# Cricetulus griseus I79_024719, NADH dehydrogenase [ubiquinone] iron-sulfur protein 6, mitochondrial

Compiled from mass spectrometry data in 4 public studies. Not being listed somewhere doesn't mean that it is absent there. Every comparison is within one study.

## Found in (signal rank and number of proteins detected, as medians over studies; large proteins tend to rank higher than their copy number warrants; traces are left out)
  CHO-K1 cells — rank 1700 of 4400 (3 studies, 1600 to 2600)
  CHO-K1GS cells — rank 1800 of 4700 (1 study)

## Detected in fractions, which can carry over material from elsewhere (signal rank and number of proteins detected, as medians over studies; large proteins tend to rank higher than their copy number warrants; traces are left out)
  CHO cells, subcellular fractions pooled — rank 960 of 4600 (1 study)